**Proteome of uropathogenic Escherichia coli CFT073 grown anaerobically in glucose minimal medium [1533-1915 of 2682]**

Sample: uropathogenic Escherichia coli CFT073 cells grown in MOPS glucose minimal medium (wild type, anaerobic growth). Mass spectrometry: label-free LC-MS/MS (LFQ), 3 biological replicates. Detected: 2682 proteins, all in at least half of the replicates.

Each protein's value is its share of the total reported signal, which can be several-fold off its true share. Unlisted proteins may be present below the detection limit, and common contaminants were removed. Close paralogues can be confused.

yfhG [A0A0H2V9S2]: 29 ppm; ugpQ [A0A0H2VEA3]: 29 ppm; sufB [P77522]: 29 ppm; c1273 [A0A0H2V731]: 29 ppm; yafK [P0AA99]: 29 ppm; c1220 [A0A0H2V636]: 29 ppm; yeiQ [A0A0H2V932]: 29 ppm, seen in 2 of 3; c0410 [A0A0H2V4K3]: 29 ppm; c1572 [A0A0H2V6W1]: 29 ppm; vacB [A0A0H2VG66]: 29 ppm; rfaJ [A0A0H2VC31]: 29 ppm; ycjG [P51981]: 28 ppm; yphC [P77360]: 28 ppm, seen in 2 of 3; cpdA [P0AEW4]: 28 ppm; deoD [Q8FA51]: 28 ppm; yjeJ [A0A0H2VDV1]: 28 ppm; ybeL [P0AAU0]: 28 ppm; cytR [P0ACN8]: 28 ppm; acpS [Q8FF19]: 28 ppm; c5423 [A0A0H2VFF1]: 28 ppm; yghA [P0AG84]: 28 ppm; rbsK [P0A9J6]: 28 ppm; moaE [A0A0H2V5E8]: 28 ppm; yccF [P0AB12]: 27 ppm; yahJ [P77554]: 27 ppm.
yobA [P0AA58]: 27 ppm; mraZ [P65434]: 27 ppm; uppS [P60473]: 27 ppm; fadI [Q8FFG3]: 27 ppm; trmH [P0AGJ2]: 27 ppm; ybgJ [A0A0H2V5A0]: 27 ppm; mtfA [P76346]: 27 ppm; sapF [P0AAH9]: 27 ppm; focH [A0A0H2V868]: 27 ppm; yaiL [P51024]: 27 ppm; c2393 [A0A0H2V8B2]: 27 ppm; hfq [P0A6X4]: 27 ppm; rep [P09980]: 27 ppm; rnhB [P10442]: 27 ppm; amiC [P63884]: 27 ppm; manY [P69802]: 27 ppm; menD [Q8FFL1]: 27 ppm; dcm [A0A0H2V8A4]: 27 ppm; epmA [P0A8N8]: 27 ppm; c2455 [A0A0H2V8G4]: 27 ppm; pdeN [P76446]: 27 ppm; pqqL [A0A0H2V7F0]: 27 ppm; c0435 [A0A0H2V4P1]: 27 ppm; ygdK [A0A0H2VA52]: 27 ppm; rspR [P0ACM2]: 26 ppm.
rnd [P09155]: 26 ppm; c1197 [A0A0H2V841]: 26 ppm; moeB [A0A0H2V7K5]: 26 ppm; ybeY [Q8FJY3]: 26 ppm; c5379 [A0A0H2VE61]: 26 ppm; dnaC [P0AEF1]: 26 ppm; yhjD [P37642]: 26 ppm; yhbW [P0ADV6]: 26 ppm; yehS [A0A0H2V8W1]: 26 ppm; gcvA [P0A9F7]: 26 ppm; recG [A0A0H2VC41]: 26 ppm; c1193 [A0A0H2V606]: 26 ppm; yfiQ [A0A0H2V9T6]: 26 ppm; oppC [A0A0H2V993]: 26 ppm; c1451 [A0A0H2V6F5]: 26 ppm; menC [P29208]: 26 ppm; nagK [Q8FIM5]: 26 ppm; ybhK [P75767]: 26 ppm; ypeA [P76539]: 26 ppm; tdcD [A0A0H2VC85]: 26 ppm; yfcF [A0A0H2V964]: 26 ppm; relB [P0C079]: 25 ppm; rnt [P66681]: 25 ppm; ruvA [P0A810]: 25 ppm; c2451 [A0A0H2V9R8]: 25 ppm.
lptF [P0AF99]: 25 ppm; ycjF [P0A8R8]: 25 ppm; dbpA [P21693]: 25 ppm; hexR [P46118]: 25 ppm; ampH [P0AD70]: 25 ppm; c3197 [A0A0H2VBB0]: 25 ppm; alsB [P39265]: 25 ppm; ygiY [A0A0H2VAX5]: 25 ppm; puuE [P50457]: 25 ppm; slyX [P0A8R5]: 25 ppm; dnaT [Q8FA72]: 25 ppm; lptC [P0ADW0]: 24 ppm; yedF [P0AA32]: 24 ppm; yihW [A0A0H2VCQ4]: 24 ppm; rsmB [P36929]: 24 ppm; yfcE [P67096]: 24 ppm; mlaA [P76506]: 24 ppm; pilC [P62606]: 24 ppm; fhuE [P16869]: 24 ppm; ypfJ [P64430]: 24 ppm; yqaB [A0A0H2V9X9]: 24 ppm; plaP [P0AA47]: 24 ppm; rpoE [P0AGB7]: 24 ppm; yciS [A0A0H2V869]: 24 ppm; c4509 [A0A0H2VDQ9]: 24 ppm.
znuC [P0A9X2]: 24 ppm; birA [A0A0H2VFK0]: 24 ppm; dxr [P45568]: 24 ppm; yghZ [A0A0H2VB22]: 24 ppm; fpr [A0A0H2VCW2]: 24 ppm; hrpB [A0A0H2V477]: 24 ppm; glnP [P0AEQ7]: 24 ppm; ispA [P22939]: 24 ppm; ebgR [A0A0H2VCL7]: 24 ppm; yigA [A0A0H2VFA6]: 24 ppm; rseA [P0AFX8]: 24 ppm; arsC [A0A0H2VBN7]: 24 ppm; zur [P0AC51]: 24 ppm; smrB [P0A8B3]: 23 ppm; livM [P22729]: 23 ppm; c1269 [A0A0H2V645]: 23 ppm; plsX [P65736]: 23 ppm; mepA [Q8CVV4]: 23 ppm; srkA [P0C0K4]: 23 ppm; mdtF [P37637]: 23 ppm; rpoS [P13445]: 23 ppm; yibF [P0ACA2]: 23 ppm; bioF [Q8FJQ2]: 23 ppm; entC [P0AEJ2]: 23 ppm; iaaA [P37595]: 23 ppm.
rnpA [Q8FBV5]: 23 ppm; yciH [P08245]: 23 ppm; blc [P0A901]: 23 ppm; ydbL [P76076]: 23 ppm; trmL [P0AGJ8]: 23 ppm; yddE [A0A0H2V7A2]: 22 ppm; mukE [P22524]: 22 ppm; mlc [P50456]: 22 ppm; yfjD [P37908]: 22 ppm; uidR [P0ACT7]: 22 ppm; yiiQ [P32160]: 22 ppm; patA [P42588]: 22 ppm; dusB [P0ABT6]: 22 ppm; gntR [P0ACP6]: 22 ppm; yebY [A0A0H2V7Y8]: 22 ppm; yecH [P46887]: 22 ppm; c0946 [A0A0H2V7P6]: 22 ppm; ibaG [P0A9W7]: 22 ppm; prmB [P39199]: 22 ppm; iap [P10423]: 22 ppm; hypF [A0A0H2VBG4]: 22 ppm; yoaA [P76257]: 22 ppm; crl [Q8FKM4]: 22 ppm; emtA [P0C960]: 22 ppm; c2522 [A0A0H2V8M5]: 22 ppm.
trmD [P0A874]: 22 ppm; truA [P65844]: 21 ppm; ydhV [P76192]: 21 ppm; ilvN [P0ADF9]: 21 ppm; mltB [A0A0H2VA40]: 21 ppm; yggU [P52060]: 21 ppm; hlyD [A0A0H2VCZ1]: 21 ppm; pcm [Q8FEJ8]: 21 ppm; c5355 [A0A0H2VGE8]: 21 ppm; yhcC [P0ADW6]: 21 ppm; yiaJ [P37671]: 21 ppm; hslR [P0ACG9]: 21 ppm; fetA [P77279]: 21 ppm; ybdH [A0A0H2V5S4]: 21 ppm; dppB [P0AEF9]: 21 ppm; yqhC [Q46855]: 21 ppm; mlaB [P64602]: 21 ppm; ybjT [P75822]: 21 ppm; exbB [P0ABU7]: 21 ppm; phoQ [Q8FIB8]: 21 ppm; cmoB [Q8FGQ5]: 21 ppm; tdh [Q8FCA2]: 21 ppm; yeiE [P0ACR5]: 21 ppm; garR [P0ABQ3]: 21 ppm; panE [P0A9J4]: 20 ppm.
pxpA [Q8FJU6]: 20 ppm; narP [P31802]: 20 ppm; rsxG [A0A0H2V9U1]: 20 ppm; uraA [P0AGM7]: 20 ppm; nrdG [P0A9N8]: 20 ppm; yihX [A0A0H2VCT9]: 20 ppm; eco [P23827]: 20 ppm; recB [A0A0H2VA78]: 20 ppm; mhpF [P77580]: 20 ppm, seen in 2 of 3; yecA [P0AD05]: 20 ppm; yffB [P24178]: 20 ppm; bisC [A0A0H2VDH2]: 20 ppm; cca [P06961]: 20 ppm; mtgA [Q8FD68]: 20 ppm; c3568 [A0A0H2VCY1]: 20 ppm; rimP [P0A8A9]: 20 ppm; ybjQ [P0A8C2]: 20 ppm; cutA [Q8FAM7]: 20 ppm; c5025 [A0A0H2VFQ2]: 20 ppm; acuI [P26646]: 20 ppm; c1544 [A0A0H2V6P9]: 20 ppm; mdtA [Q8CVX8]: 20 ppm; yhhM [A0A0H2VBK5]: 20 ppm; ybdF [P0AAT2]: 20 ppm; sdhD [P0AC45]: 20 ppm.
yibT [Q8FCB6]: 20 ppm; c1190 [A0A0H2V5Y2]: 20 ppm; sapA [Q47622]: 20 ppm; yiiS [A0A0H2VFH4]: 20 ppm; menF [A0A0H2VBG0]: 19 ppm; tesA [P0ADA2]: 19 ppm; rfaQ [A0A0H2VEU0]: 19 ppm; rnk [P0AFW5]: 19 ppm; ygdR [P65295]: 19 ppm; betB [Q8FKI8]: 19 ppm; fadA [P21151]: 19 ppm; fucO [P0A9S1]: 19 ppm; rpmJ2 [Q8FKL1]: 19 ppm; iadA [A0A0H2VFE5]: 19 ppm; cyaA [Q8FBP0]: 19 ppm; mgtA [P0ABB8]: 19 ppm; cnoX [P77395]: 19 ppm; yfcG [P77526]: 19 ppm; nfi [P68740]: 19 ppm; folM [Q8FHB1]: 19 ppm; yciU [P0A8L8]: 19 ppm; srlR [P15082]: 19 ppm; c0412 [A0A0H2V4L9]: 19 ppm; proP [P0C0L7]: 19 ppm; kefC [Q8FLA1]: 19 ppm.
hycG [A0A0H2V9Z7]: 19 ppm; cutF [A0A0H2V495]: 18 ppm; ydcP [A0A0H2V8F8]: 18 ppm; ftsB [Q8FEJ4]: 18 ppm; rffH [P61887]: 18 ppm; citD [P69330]: 18 ppm; coaE [Q8FL55]: 18 ppm; ykgE [P77252]: 18 ppm; mlrA [P33358]: 18 ppm; ompW [P0A915]: 18 ppm; syd [P0A8U1]: 18 ppm; yjbB [P0AF43]: 18 ppm; ulaR [P0A9W1]: 18 ppm; smrA [P76053]: 18 ppm; dapF [P0A6K1]: 18 ppm; pspF [A0A0H2V7B2]: 18 ppm; ychN [A0A0H2V835]: 18 ppm; pheP [P24207]: 18 ppm; ubiX [A0A0H2VAL4]: 18 ppm; yaeP [Q8FKZ8]: 18 ppm; c3557 [A0A0H2VAN1]: 18 ppm; ccmF [P33927]: 18 ppm; dusC [Q8FFV5]: 17 ppm; yegD [P36928]: 17 ppm; hda [P69932]: 17 ppm.
ydjF [P77721]: 17 ppm; c5216 [A0A0H2VDD8]: 17 ppm; ispD [Q8FEJ5]: 17 ppm; clsA [P0A6H9]: 17 ppm; pdeK [P37649]: 17 ppm; nudJ [P0AEI7]: 17 ppm; yheB [A0A0H2VD17]: 17 ppm; yefM [P69347]: 17 ppm; lolE [P75958]: 17 ppm; polB [A0A0H2V3Y2]: 17 ppm; dgt [P15723]: 17 ppm; yjfP [P39298]: 17 ppm; dmsB [P18776]: 17 ppm; lnt [P23930]: 17 ppm; c1203 [A0A0H2V620]: 17 ppm; yafC [P30864]: 17 ppm; tdcF [P0AGL3]: 17 ppm; mltC [P0C067]: 17 ppm; nudI [Q8FFM5]: 17 ppm; ydhR [P0ACX3]: 16 ppm; recR [P0A7H7]: 16 ppm; proX [P0AFM2]: 16 ppm; exoX [P0AEK1]: 16 ppm; c1483 [A0A0H2V6I0]: 16 ppm; ubiH [P25534]: 16 ppm.
sbcD [P0AG76]: 16 ppm; c0133 [A0A0H2V440]: 16 ppm; ubiV [P45475]: 16 ppm; c2459 [A0A0H2VAR6]: 16 ppm; hyaB [P0ACD8]: 16 ppm; ompT [P09169]: 16 ppm; yhdZ [A0A0H2VBN0]: 16 ppm; yggS [P67081]: 16 ppm; rlmD [P55135]: 16 ppm; lplA [Q8FA49]: 16 ppm; yraR [P45469]: 16 ppm; folK [A0A0H2V466]: 16 ppm; pldB [P59588]: 16 ppm; feoA [P0AEL4]: 16 ppm; tnaA [P0A853]: 16 ppm; xylR [P0ACI4]: 16 ppm; ybhB [P12994]: 16 ppm; rfaC [A0A0H2VC26]: 16 ppm; paeA [P0AE46]: 16 ppm; znuA [P39172]: 16 ppm, seen in 2 of 3; gltP [P21345]: 16 ppm; xylB [P09099]: 16 ppm; elyC [P0AB01]: 16 ppm; yqgF [P0A8I2]: 16 ppm; racR [P76062]: 16 ppm.
qseA [P67663]: 16 ppm; dpiA [P0AEF5]: 16 ppm; fhlA [P19323]: 16 ppm; hslJ [P52644]: 16 ppm; lpxM [P24205]: 16 ppm; cmoM [P36566]: 15 ppm; phoR [P08400]: 15 ppm; cyaY [Q8FBN9]: 15 ppm; panD [P0A791]: 15 ppm; surE [P0A841]: 15 ppm; yhdE [P25536]: 15 ppm; prpD [A0A0H2V4Q7]: 15 ppm; allE [P75713]: 15 ppm; c2520 [A0A0H2V8R9]: 15 ppm; ydeH [A0A0H2V7I0]: 15 ppm; wecF [Q8FBP9]: 15 ppm; uxuB [P39160]: 15 ppm; mdlB [P0AAG6]: 15 ppm; ydbH [A0A0H2V9G9]: 15 ppm; ytfG [A0A0H2VG98]: 15 ppm; ygfF [P52037]: 15 ppm; malK [Q8FB37]: 15 ppm; yfbR [Q8FFJ5]: 15 ppm; mglA [Q8FFU7]: 15 ppm; rmuC [P0AG71]: 15 ppm.
tus [Q8FHA8]: 15 ppm; c1435 [A0A0H2V7F5]: 14 ppm; mutY [A0A0H2VBZ5]: 14 ppm; ampD [P13016]: 14 ppm; ggt [P18956]: 14 ppm; yijO [P32677]: 14 ppm; tusA [P0A891]: 14 ppm; mobA [P32173]: 14 ppm; nrfA [Q8CVI1]: 14 ppm; cstA [P15078]: 14 ppm; baeS [A0A0H2VA69]: 14 ppm; grxA [P68688]: 14 ppm; uspC [Q8FGN7]: 14 ppm; yjdN [P16681]: 14 ppm; thiJ [A0A0H2V4V9]: 14 ppm; rimJ [P0A948]: 14 ppm; kpsS [A0A0H2VCB2]: 14 ppm; pflC [P32675]: 14 ppm; c5215 [A0A0H2VF27]: 14 ppm; pabC [P28305]: 14 ppm; yniB [P76208]: 14 ppm; iucD [A0A0H2VC61]: 14 ppm; yjiL [P39383]: 14 ppm; zntB [P64424]: 14 ppm; ttdR [Q8FDH0]: 14 ppm.
c1545 [A0A0H2V7R0]: 14 ppm; c4020 [A0A0H2VBC8]: 14 ppm; yiaG [P0A9V6]: 14 ppm; tag [P05100]: 14 ppm; csqR [P32144]: 14 ppm; ggaR [P0ACM6]: 14 ppm; yhjR [P0ADJ3]: 14 ppm; lipB [P60722]: 14 ppm; yeiG [P33018]: 14 ppm; rlmF [P75782]: 14 ppm; ybgC [P0A8Z4]: 13 ppm; yqiC [A0A0H2VAY6]: 13 ppm; pabB [P05041]: 13 ppm; mntR [P0A9F2]: 13 ppm; glcE [P52073]: 13 ppm; osmC [P0C0L2]: 13 ppm; c3150 [A0A0H2V9V8]: 13 ppm; dauA [P0AFR2]: 13 ppm; pdhR [P0ACM0]: 13 ppm; astB [Q8FH02]: 13 ppm; yqiA [P0A8Z8]: 13 ppm; recQ [P15043]: 13 ppm; mnmC [Q8FFH0]: 13 ppm; yodD [P64520]: 13 ppm; kdpD [A0A0H2V7C4]: 13 ppm.
pqiC [P0AB10]: 13 ppm; yhhK [A0A0H2VBY9]: 13 ppm; fepE [P26266]: 13 ppm; trxC [P0AGG5]: 13 ppm; fimC [P59590]: 13 ppm; c1275 [A0A0H2VAX3]: 13 ppm; ybhR [P0AFP9]: 13 ppm; ldcC [P52095]: 13 ppm.